## Serum proteome of uninfected New Zealand rabbits after albumin and IgG depletion

Blood was drawn from the ear vein of New Zealand rabbits before they were experimentally infected with the blood fluke Schistosoma japonicum. Serum from the animals was pooled and treated with a commercial kit meant to remove albumin and IgG, then analysed by label-free shotgun proteomics. This sample is the baseline for a time course of infection and praziquantel treatment.

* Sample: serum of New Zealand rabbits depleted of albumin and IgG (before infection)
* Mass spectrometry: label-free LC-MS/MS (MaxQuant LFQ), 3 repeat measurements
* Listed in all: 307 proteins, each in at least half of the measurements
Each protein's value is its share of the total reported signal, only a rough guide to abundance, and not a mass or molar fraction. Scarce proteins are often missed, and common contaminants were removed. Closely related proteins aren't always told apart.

| rank | id | description | abundance (%) | detected in |
| --- | --- | --- | --- | --- |
| 1 | ALB | Albumin | 26 | 3/3 |
| 2 | TF | Serotransferrin | 13 | 3/3 |
| 3 | A2M | Alpha-2-macroglobulin | 7.9 | 3/3 |
| 4 | APOA1 | Apolipoprotein A-I | 4.3 | 3/3 |
| 5 | TRIM3 | Hemopexin | 3.2 | 3/3 |
| 6 | GLNA1 | Globin A1 | 2.9 | 3/3 |
| 7 | HRG | Histidine-rich glycoprotein | 2.3 | 3/3 |
| 8 | A0A5F9C1C5 | A2ML1 protein | 2.1 | 3/3 |
| 9 | SERPINA1 | SERPIN domain-containing protein | 2.1 | 3/3 |
| 10 | GC | Vitamin D-binding protein | 2 | 3/3 |
| 11 | CP | Ceruloplasmin | 2 | 3/3 |
| 12 | HP | Haptoglobin | 1.9 | 3/3 |
| 13 | HBA1 | Hemoglobin subunit alpha-1/2 | 1.7 | 3/3 |
| 14 | A1BG | Alpha-1B-glycoprotein | 1.5 | 3/3 |
| 15 | G1SS91 | C4a anaphylatoxin | 1.5 | 3/3 |
| 16 | IGHM | Immunoglobulin heavy constant mu | 1.4 | 3/3 |
| 17 | G1STJ4 | Complement C3 alpha chain | 1.4 | 3/3 |
| 18 | AHSG | Alpha-2-HS-glycoprotein | 1.3 | 3/3 |
| 19 | PON1 | Serum paraoxonase/arylesterase 1 | 1.1 | 3/3 |
| 20 | KNG1 | Kininogen 1 | 0.89 | 3/3 |
| 21 | PLG | Plasminogen | 0.88 | 3/3 |
| 22 | P03988 | Ig mu chain C region secreted form | 0.85 | 3/3 |
| 23 | APOA4 | Apolipoprotein A-IV (Predicted) | 0.8 | 3/3 |
| 24 | HBB1 | Hemoglobin subunit beta-1/2 | 0.79 | 3/3 |
| 25 | SERPINC1 | Antithrombin-III | 0.78 | 3/3 |
| 26 | FETUB | Fetuin B | 0.69 | 3/3 |
| 27 | G1TR31 | Alpha-2-macroglobulin | 0.62 | 3/3 |
| 28 | APOB | Apolipoprotein B | 0.55 | 3/3 |
| 29 | VTN | Vitronectin | 0.53 | 3/3 |
| 30 | GSN | Actin-depolymerizing factor | 0.5 | 3/3 |
| 31 | A0A5F9CJA1 | Complement component 4 binding protein alpha | 0.5 | 3/3 |
| 32 | ITIH2 | Inter-alpha-trypsin inhibitor heavy chain 2 | 0.47 | 3/3 |
| 33 | ITIH1 | Inter-alpha-trypsin inhibitor heavy chain 1 | 0.43 | 3/3 |
| 34 | ITIH3 | Inter-alpha-trypsin inhibitor heavy chain H3 | 0.42 | 3/3 |
| 35 | G1U6R8 | Alpha-2-macroglobulin | 0.42 | 3/3 |
| 36 | FN1 | Fibronectin | 0.39 | 3/3 |
| 37 | Q07298 | Alpha-1-antiproteinase S-1 | 0.36 | 3/3 |
| 38 | LOC100344979 | Uncharacterized protein | 0.32 | 3/3 |
| 39 | KIF12 | Alpha-1-microglobulin | 0.29 | 3/3 |
| 40 | SERPINF2 | Alpha-2-plasmin inhibitor | 0.28 | 3/3 |
| 41 | A0A1Y1B9K3 | IgM light chain | 0.27 | 3/3 |
| 42 | CFB | C3/C5 convertase | 0.25 | 3/3 |
| 43 | C9 | Complement component C9 | 0.25 | 3/3 |
| 44 | G1U2V8 | Apolipoprotein C-III | 0.24 | 3/3 |
| 45 | ACTB | Actin beta | 0.23 | 3/3 |
| 46 | ITI-HC4 | Inter-alpha-trypsin inhibitor heavy chain4 | 0.22 | 3/3 |
| 47 | CEP112 | Apolipoprotein H | 0.2 | 3/3 |
| 48 | SERPINA3 | Serpin family A member 3 | 0.2 | 3/3 |
| 49 | SERPIND1 | Heparin cofactor 2 | 0.2 | 3/3 |
| 50 | A0A5F9CSQ9 | Complement factor H | 0.2 | 3/3 |
| 51 | LGALS3BP | Galectin-3-binding protein | 0.19 | 3/3 |
| 52 | AZGP1 | Alpha-2-glycoprotein 1, zinc-binding | 0.17 | 3/3 |
| 53 | SERPING1 | Plasma protease C1 inhibitor | 0.17 | 3/3 |
| 54 | ORM1 | Alpha-1-acid glycoprotein | 0.16 | 3/3 |
| 55 | APOD | Apolipoprotein D | 0.16 | 3/3 |
| 56 | LUM | Lumican | 0.16 | 3/3 |
| 57 | C5 | Complement C5 | 0.16 | 3/3 |
| 58 | G1SYK4 | Complement C3 | 0.15 | 3/3 |
| 59 | AGT | Angiotensin 1-10 | 0.14 | 3/3 |
| 60 | G1SF18 | Carboxylic ester hydrolase | 0.13 | 3/3 |
| 61 | A0A5F9CAP0 | Complement factor I | 0.13 | 3/3 |
| 62 | C2 | C3/C5 convertase | 0.13 | 3/3 |
| 63 | G1T804 | Ig-like domain-containing protein | 0.12 | 3/3 |
| 64 | SHBG | Sex hormone-binding globulin | 0.12 | 3/3 |
| 65 | AFM | Afamin | 0.12 | 3/3 |
| 66 | O77688 | Prothrombin | 0.11 | 3/3 |
| 67 | TTR | Transthyretin | 0.11 | 3/3 |
| 68 | CPN2 | Carboxypeptidase N subunit 2 | 0.097 | 3/3 |
| 69 | KLKB1 | Kallikrein B1 | 0.094 | 3/3 |
| 70 | Q28666 | Alpha-1-antitrypsin | 0.094 | 3/3 |
| 71 | F5 | Coagulation factor V | 0.093 | 3/3 |
| 72 | C6 | Complement component C6 | 0.091 | 3/3 |
| 73 | D5G340 | Apolipoprotein E4 | 0.088 | 3/3 |
| 74 | RBP4 | Retinol-binding protein 4 | 0.084 | 3/3 |
| 75 | LOC100352491 | C1q domain-containing protein | 0.083 | 3/3 |
| 76 | CARD6 | Caspase recruitment domain family member 6 | 0.08 | 3/3 |
| 77 | G1TKE4 | Transferrin | 0.079 | 3/3 |
| 78 | C1R | Complement C1r | 0.079 | 3/3 |
| 79 | GPLD1 | Glycosyl-phosphatidylinositol-specific phospholipase D | 0.075 | 3/3 |
| 80 | JCHAIN | Immunoglobulin J chain | 0.072 | 3/3 |
| 81 | thrombin | Thrombin | 0.069 | 3/3 |
| 82 | C1S | Complement C1s | 0.066 | 3/3 |
| 83 | G1SQG6 | SERPIN domain-containing protein | 0.066 | 3/3 |
| 84 | ACTA1 | Actin, alpha skeletal muscle | 0.065 | 3/3 |
| 85 | A0A5F9DI97 | Alpha-2-macroglobulin | 0.059 | 3/3 |
| 86 | SOD3 | Extracellular superoxide dismutase [Cu-Zn] | 0.059 | 3/3 |
| 87 | APOM | Apolipoprotein M | 0.057 | 3/3 |
| 88 | SAA4 | Serum amyloid A protein | 0.057 | 3/3 |
| 89 | THBS1 | Thrombospondin 1 | 0.056 | 3/3 |
| 90 | P01879 | Ig alpha chain C region | 0.056 | 3/3 |
| 91 | SERPINA9 | Serpin family A member 9 | 0.055 | 3/3 |
| 92 | APOC1 | Apolipoprotein C-I | 0.055 | 3/3 |
| 93 | G1TBS8 | Complement factor H | 0.055 | 3/3 |
| 94 | F10 | Coagulation factor X | 0.055 | 3/3 |
| 95 | SELENBP1 | Selenium binding protein 1 | 0.054 | 3/3 |
| 96 | LOC103350776 | Albumin domain-containing protein | 0.052 | 3/3 |
| 97 | PIGR | Polymeric immunoglobulin receptor | 0.051 | 3/3 |
| 98 | ADIPOQ | Adiponectin | 0.048 | 3/3 |
| 99 | A0A5F9CT93 | Alpha-2-macroglobulin | 0.048 | 3/3 |
| 100 | CLU | Clusterin | 0.048 | 3/3 |
| 101 | APOE | Apolipoprotein E | 0.047 | 3/3 |
| 102 | SERPINA6 | Corticosteroid-binding globulin | 0.046 | 3/3 |
| 103 | AOC3 | Amine oxidase | 0.045 | 3/3 |
| 104 | MBL2 | Mannan-binding protein | 0.044 | 3/3 |
| 105 | VCL | Metavinculin | 0.041 | 3/3 |
| 106 | CA2 | Carbonic anhydrase 2 | 0.04 | 3/3 |
| 107 | G1T6X7 | Carboxylic ester hydrolase | 0.039 | 3/3 |
| 108 | LOC100353258 | C1q domain-containing protein | 0.039 | 3/3 |
| 109 | Q29514 | Serum amyloid A protein | 0.039 | 3/3 |
| 110 | SERPINB10 | Serpin family B member 10 | 0.038 | 3/3 |
| 111 | G1SK63 | Immunoglobulin heavy constant epsilon | 0.036 | 3/3 |
| 112 | PGLYRP2 | Peptidoglycan recognition protein 2 | 0.036 | 3/3 |
| 113 | PLA2G7 | Platelet-activating factor acetylhydrolase | 0.035 | 3/3 |
| 114 | FLNA | Filamin A, alpha isoform 2 (Predicted) | 0.034 | 3/3 |
| 115 | APOC4 | Apolipoprotein C-IV | 0.033 | 3/3 |
| 116 | G1SYJ4 | 2-phospho-D-glycerate hydro-lyase | 0.032 | 3/3 |
| 117 | G1U2Q3 | Apolipoprotein C-II | 0.032 | 3/3 |
| 118 | LCP1 | Lymphocyte cytosolic protein 1 | 0.032 | 3/3 |
| 119 | O62663 | ATS-22 | 0.032 | 3/3 |
| 120 | A0A5F9CB17 | Glutathione peroxidase | 0.031 | 3/3 |
| 121 | B2M | Beta-2-microglobulin | 0.03 | 3/3 |
| 122 | CRP | C-reactive protein | 0.03 | 3/3 |
| 123 | MST1 | Macrophage stimulating 1 | 0.03 | 3/3 |
| 124 | PON3 | Serum paraoxonase/lactonase 3 | 0.028 | 3/3 |
| 125 | TLN1 | Talin 1 | 0.028 | 3/3 |
| 126 | MASP1 | Mannan binding lectin serine peptidase 1 | 0.028 | 3/3 |
| 127 | THBS4 | Thrombospondin 4 | 0.027 | 3/3 |
| 128 | C8B | Complement component C8 beta chain | 0.027 | 3/3 |
| 129 | CR2 | Complement C3d receptor 2 | 0.026 | 3/3 |
| 130 | P01870 | Ig gamma chain C region | 0.025 | 3/3 |
| 131 | CPB2 | Carboxypeptidase B2 | 0.025 | 3/3 |
| 132 | C8G | Complement component C8 gamma chain | 0.025 | 3/3 |
| 133 | UGP2 | UTP--glucose-1-phosphate uridylyltransferase | 0.025 | 3/3 |
| 134 | TFRC | Transferrin receptor protein 1 | 0.024 | 3/3 |
| 135 | FBLN1 | Fibulin 1 | 0.024 | 3/3 |
| 136 | HABP2 | Hyaluronan binding protein 2 | 0.023 | 3/3 |
| 137 | G1U6P5 | Ig-like domain-containing protein | 0.023 | 3/3 |
| 138 | A0A0C6FQU5 | IgG heavy chain VDJ region | 0.022 | 3/3 |
| 139 | G1TNQ1 | Ig-like domain-containing protein | 0.022 | 3/3 |
| 140 | A0A5F9DF79 | Uncharacterized protein | 0.021 | 3/3 |
| 141 | C8A | Complement component C8 alpha chain | 0.02 | 3/3 |
| 142 | G1TY57 | Ig-like domain-containing protein | 0.019 | 3/3 |
| 143 | P23035 | Alpha-1-antiproteinase F | 0.019 | 2/3 |
| 144 | P01697 | Ig kappa chain V region AH80-5 | 0.018 | 3/3 |
| 145 | G1TRK9 | Ig-like domain-containing protein | 0.018 | 3/3 |
| 146 | ICAM1 | Intercellular adhesion molecule 1 | 0.018 | 3/3 |
| 147 | G1SGU0 | CN hydrolase domain-containing protein | 0.017 | 3/3 |
| 148 | NELL2 | Neural EGFL like 2 | 0.017 | 3/3 |
| 149 | CPN1 | Carboxypeptidase N subunit 1 | 0.017 | 3/3 |
| 150 | ACTN1 | Actinin alpha 1 | 0.017 | 3/3 |
| 151 | F12 | Coagulation factor XII | 0.016 | 3/3 |
| 152 | TPM4 | Tropomyosin 4 | 0.016 | 3/3 |
| 153 | PROS1 | Vitamin K-dependent protein S | 0.016 | 3/3 |
| 154 | YWHAZ | Tyrosine 3-monooxygenase/tryptophan 5-monooxygenase activation protein zeta | 0.016 | 3/3 |
| 155 | PLTP | Phospholipid transfer protein | 0.015 | 3/3 |
| 156 | PCYOX1 | Prenylcysteine oxidase 1 | 0.015 | 3/3 |
| 157 | Q6GVI2 | Prepro-alpha-1 collagen type I | 0.015 | 3/3 |
| 158 | F9 | Coagulation factor IX | 0.015 | 3/3 |
| 159 | ADIB | Adiponectin B | 0.014 | 3/3 |
| 160 | IL1RAP | Interleukin 1 receptor accessory protein | 0.014 | 3/3 |
| 161 | PRDX6 | Peroxiredoxin 6 | 0.014 | 3/3 |
| 162 | PROC | Vitamin K-dependent protein C | 0.013 | 3/3 |
| 163 | MFAP4 | Microfibril associated protein 4 | 0.013 | 3/3 |
| 164 | F13B | Coagulation factor XIII B chain | 0.012 | 3/3 |
| 165 | TNC | Tenascin C | 0.011 | 3/3 |
| 166 | FGA | Fibrinogen alpha chain | 0.011 | 3/3 |
| 167 | MYH9 | Myosin heavy chain 9 | 0.011 | 3/3 |
| 168 | A0A0C6G3N9 | IgM heavy chain VDJ region | 0.011 | 3/3 |
| 169 | A0A1Y1BDY8 | IgM light chain | 0.01 | 3/3 |
| 170 | PSMA5 | Proteasome subunit alpha type | 0.01 | 3/3 |
| 171 | CA1 | Carbonic anhydrase 1 | 0.01 | 3/3 |
| 172 | HSP90AA1 | Heat shock protein HSP 90-alpha | 0.0097 | 3/3 |
| 173 | HSPA8 | Heat shock protein family A (Hsp70) member 8 | 0.0095 | 3/3 |
| 174 | A0A1Y1BBR2 | IgG light chain | 0.0095 | 2/3 |
| 175 | PSMA6 | Proteasome subunit alpha type | 0.0095 | 3/3 |
| 176 | ADIC | Complement C1q subcomponent subunit A | 0.0092 | 3/3 |
| 177 | P12337 | Liver carboxylesterase 1 | 0.009 | 3/3 |
| 178 | TCN2 | Transcobalamin 2 | 0.0083 | 3/3 |
| 179 | PSMB2 | Proteasome subunit beta | 0.0077 | 3/3 |
| 180 | GP1BA | Glycoprotein Ib platelet subunit alpha | 0.0075 | 3/3 |
| 181 | CETP | Cholesteryl ester transfer protein | 0.0074 | 3/3 |
| 182 | TUBA4A | Tubulin alpha chain | 0.0071 | 3/3 |
| 183 | PPIA | Peptidyl-prolyl cis-trans isomerase A | 0.007 | 3/3 |
| 184 | G1SVY8 | Creatine kinase | 0.007 | 3/3 |
| 185 | COL1A2 | Collagen alpha-2(I) chain | 0.0067 | 3/3 |
| 186 | CD44 | CD44 antigen | 0.0066 | 3/3 |
| 187 | TUBB | Tubulin beta chain | 0.0064 | 3/3 |
| 188 | LOC100345698 | Transferrin | 0.0063 | 3/3 |
| 189 | GAPDH | Glyceraldehyde-3-phosphate dehydrogenase | 0.0062 | 3/3 |
| 190 | CAT | Catalase | 0.0062 | 3/3 |
| 191 | EFEMP1 | EGF containing fibulin extracellular matrix protein 1 | 0.0061 | 3/3 |
| 192 | VCAM-1 | Adhesion molecule VCAM-1 | 0.006 | 3/3 |
| 193 | SERPINH1 | Collagen-binding protein | 0.006 | 3/3 |
| 194 | G1T6K0 | COesterase domain-containing protein | 0.0058 | 3/3 |
| 195 | NCAM1 | Neural cell adhesion molecule 1 | 0.0057 | 3/3 |
| 196 | A0A5F9D525 | RAP1B, member of RAS oncogene family | 0.0055 | 3/3 |
| 197 | TAGLN2 | Transgelin | 0.0054 | 3/3 |
| 198 | PSMB1 | Proteasome subunit beta | 0.0054 | 3/3 |
| 199 | PSMA2 | Proteasome subunit alpha type | 0.0054 | 3/3 |
| 200 | MYL9 | Myosin light chain 9 | 0.0053 | 3/3 |
| 201 | ECM1 | Extracellular matrix protein 1 | 0.0051 | 3/3 |
| 202 | ANPEP | Aminopeptidase N | 0.0051 | 3/3 |
| 203 | G1TKL2 | EF-hand domain-containing protein | 0.005 | 3/3 |
| 204 | PSMA4 | Proteasome subunit alpha type | 0.0047 | 3/3 |
| 205 | PSMA8 | Proteasome endopeptidase complex | 0.0045 | 3/3 |
| 206 | PM20D1 | Peptidase M20 domain containing 1 | 0.0045 | 3/3 |
| 207 | PSMA3 | Proteasome endopeptidase complex | 0.0045 | 3/3 |
| 208 | LGALS1 | Galectin | 0.0044 | 3/3 |
| 209 | PSMB4 | Proteasome subunit beta | 0.0043 | 3/3 |
| 210 | LCAT | Phosphatidylcholine-sterol acyltransferase | 0.0041 | 3/3 |
| 211 | ALDOA | Fructose-bisphosphate aldolase A | 0.0041 | 3/3 |
| 212 | G1TYD2 | Ig-like domain-containing protein | 0.0039 | 2/3 |
| 213 | ANGPTL3 | Angiopoietin like 3 | 0.0037 | 3/3 |
| 214 | TGFBI | Transforming growth factor-beta-induced protein ig-h3 | 0.0037 | 3/3 |
| 215 | POSTN | Periostin | 0.0036 | 3/3 |
| 216 | A0A5F9DEL1 | Ig-like domain-containing protein | 0.0036 | 3/3 |
| 217 | FAP | Fibroblast activation protein alpha | 0.0034 | 3/3 |
| 218 | PLXND1 | Plexin D1 | 0.0034 | 3/3 |
| 219 | TUBB1 | Tubulin beta 1 class VI | 0.0033 | 3/3 |
| 220 | PSMB3 | Proteasome subunit beta | 0.0033 | 3/3 |
| 221 | A0A5F9CW40 | Ig-like domain-containing protein | 0.0033 | 3/3 |
| 222 | PSMA1 | Proteasome subunit alpha type | 0.0033 | 3/3 |
| 223 | CFHR5 | Complement factor H related 5 | 0.0032 | 3/3 |
| 224 | SAA1 | Serum amyloid A-1 protein | 0.0031 | 2/3 |
| 225 | ALDOB | Fructose-bisphosphate aldolase B | 0.003 | 3/3 |
| 226 | FLT4 | Vascular endothelial growth factor receptor 3 | 0.003 | 3/3 |
| 227 | VNN1 | CN hydrolase domain-containing protein | 0.0028 | 3/3 |
| 228 | CRISP3 | Cysteine rich secretory protein 3 | 0.0028 | 3/3 |
| 229 | HSPA5 | 78 kDa glucose-regulated protein | 0.0027 | 3/3 |
| 230 | A0A5F9DA41 | Insulin-like growth factor-binding protein 2 | 0.0027 | 3/3 |
| 231 | G1TKP3 | Ig-like domain-containing protein | 0.0026 | 3/3 |
| 232 | DKK3 | Dickkopf WNT signaling pathway inhibitor 3 | 0.0025 | 3/3 |
| 233 | PFN1 | Profilin | 0.0025 | 2/3 |
| 234 | PEPD | Peptidase D | 0.0025 | 3/3 |
| 235 | TUBA1B | Tubulin alpha chain | 0.0024 | 3/3 |
| 236 | CNTN1 | Contactin 1 | 0.0024 | 3/3 |
| 237 | G1U6C9 | Transglut_N domain-containing protein | 0.0024 | 3/3 |
| 238 | S100A8 | Protein S100 | 0.0023 | 3/3 |
| 239 | CAP18 | Antimicrobial protein CAP18 | 0.0023 | 3/3 |
| 240 | CALM | Calmodulin | 0.0023 | 2/3 |
| 241 | ALDH1A1 | Aldehyde dehydrogenase 1A1 | 0.0022 | 3/3 |
| 242 | LTA4H | Leukotriene A(4) hydrolase | 0.0021 | 3/3 |
| 243 | YWHAE | Tyrosine 3-monooxygenase/tryptophan 5-monooxygenase activation protein epsilon | 0.0019 | 3/3 |
| 244 | PLEK | Pleckstrin | 0.0019 | 3/3 |
| 245 | UMOD | Uromodulin | 0.0018 | 3/3 |
| 246 | SERPINF1 | Serpin family F member 1 | 0.0018 | 2/3 |
| 247 | PTPRG | Protein-tyrosine-phosphatase | 0.0017 | 3/3 |
| 248 | CD14 | Monocyte differentiation antigen CD14 | 0.0017 | 3/3 |
| 249 | CORO1A | Coronin | 0.0017 | 3/3 |
| 250 | TXN | Thioredoxin | 0.0017 | 2/3 |
| 251 | CLIC1 | Chloride intracellular channel protein 1 | 0.0017 | 3/3 |
| 252 | PMEL | PKD domain-containing protein | 0.0016 | 3/3 |
| 253 | FGB | Fibrinogen beta chain | 0.0015 | 3/3 |
| 254 | IDH1 | Isocitrate dehydrogenase | 0.0015 | 3/3 |
| 255 | LBP | Lipopolysaccharide-binding protein | 0.0015 | 3/3 |
| 256 | PSMB10 | Proteasome subunit beta | 0.0015 | 3/3 |
| 257 | PSMB5 | Proteasome subunit beta | 0.0014 | 3/3 |
| 258 | TPI1 | Triosephosphate isomerase | 0.0014 | 3/3 |
| 259 | VWF | von Willebrand factor | 0.0014 | 3/3 |
| 260 | CUTA | CutA divalent cation tolerance homolog | 0.0014 | 3/3 |
| 261 | LDHB | L-lactate dehydrogenase | 0.0013 | 2/3 |
| 262 | PSMB8 | Proteasome subunit beta | 0.0013 | 3/3 |
| 263 | MDH1 | Malate dehydrogenase | 0.0013 | 3/3 |
| 264 | CDH1 | Cadherin 1 | 0.0013 | 3/3 |
| 265 | AFP | Alpha fetoprotein | 0.0013 | 3/3 |
| 266 | CLSTN1 | Calsyntenin 1 | 0.0012 | 3/3 |
| 267 | G1T1B8 | Transglutaminase C-terminal domain-containing protein | 0.0012 | 2/3 |
| 268 | COL3A1 | Collagen type III alpha 1 chain | 0.0012 | 2/3 |
| 269 | G1SVR4 | C-type lectin domain-containing protein | 0.0011 | 2/3 |
| 270 | A0A5F9C4W7 | SERPIN domain-containing protein | 0.0011 | 2/3 |
| 271 | GOLM1 | Golgi membrane protein 1 | 0.0011 | 2/3 |
| 272 | CAP1 | Adenylyl cyclase-associated protein | 0.0011 | 2/3 |
| 273 | BLMH | Bleomycin hydrolase | 0.0011 | 3/3 |
| 274 | OIT3 | Oncoprotein induced transcript 3 | 0.0011 | 2/3 |
| 275 | CACNA2D1 | Voltage-dependent calcium channel subunit alpha-2/delta-1 | 0.0011 | 2/3 |
| 276 | A0A5F9C7H2 | Ig-like domain-containing protein | 0.001 | 2/3 |
| 277 | G1T7Z6 | Phosphoglycerate kinase | 0.001 | 2/3 |
| 278 | G1TAQ7 | Nidogen 1 | 0.00095 | 2/3 |
| 279 | MAN2A1 | Alpha-mannosidase | 0.00084 | 3/3 |
| 280 | HSPG2 | Heparan sulfate proteoglycan 2 | 0.00083 | 3/3 |
| 281 | A0A5F9DUT3 | Coagulation factor VIII | 0.00082 | 3/3 |
| 282 | G1SCP8 | FERM domain-containing protein | 0.00078 | 3/3 |
| 283 | S100A12 | Protein S100-A12 | 0.00077 | 2/3 |
| 284 | RAC1 | Rac family small GTPase 1 | 0.00077 | 2/3 |
| 285 | LTF | Lactotransferrin | 0.00076 | 2/3 |
| 286 | ITGB1 | Integrin beta | 0.00076 | 2/3 |
| 287 | PKM | Pyruvate kinase PKM | 0.00075 | 2/3 |
| 288 | A0A5F9C1I9 | Actin related protein 3 | 0.00074 | 2/3 |
| 289 | CDH5 | Cadherin-5 | 0.00073 | 2/3 |
| 290 | G1U693 | Ig-like domain-containing protein | 0.00069 | 2/3 |
| 291 | NME1 | Nucleoside diphosphate kinase | 0.00064 | 2/3 |
| 292 | PCSK9 | Proprotein convertase 9 | 0.00059 | 2/3 |
| 293 | HSP90AB1 | Heat shock protein HSP 90-beta | 0.00059 | 2/3 |
| 294 | ACTR2 | Actin-related protein 2 | 0.00058 | 2/3 |
| 295 | A0A5F9DAC7 | Ig-like domain-containing protein | 0.00058 | 2/3 |
| 296 | FUCA2 | Alpha-L-fucosidase | 0.00057 | 2/3 |
| 297 | CTBS | Chitobiase | 0.00051 | 2/3 |
| 298 | YWHAB | Tyrosine 3-monooxygenase/tryptophan 5-monooxygenase activation protein beta | 0.0005 | 3/3 |
| 299 | ENPP2 | Ectonucleotide pyrophosphatase/phosphodiesterase 2 | 0.0005 | 2/3 |
| 300 | A0A5F9C5N8 | Ig-like domain-containing protein | 0.00049 | 2/3 |
| 301 | G1TNC5 | Ig-like domain-containing protein | 0.00049 | 2/3 |
| 302 | FBLN5 | Fibulin-5 | 0.00048 | 2/3 |
| 303 | MERTK | Receptor protein-tyrosine kinase | 0.00041 | 2/3 |
| 304 | PEBP1 | Phosphatidylethanolamine-binding protein 1 | 0.00041 | 2/3 |
| 305 | TKT | Transketolase | 0.00035 | 2/3 |
| 306 | OGN | Mimecan | 0.00027 | 2/3 |
| 307 | SH3BGRL | SH3 domain binding glutamate rich protein like | 0.00023 | 2/3 |

Albumin still ranks first, so the depletion step removed only part of it; transferrin, alpha-2-macroglobulin, apolipoprotein A-I and hemopexin follow, as expected for serum. Hemoglobin chains and globin are fairly prominent, which points to some red cell lysis during serum preparation. The three replicates are repeat runs of one pool of serum from four rabbits, so they do not capture differences between animals.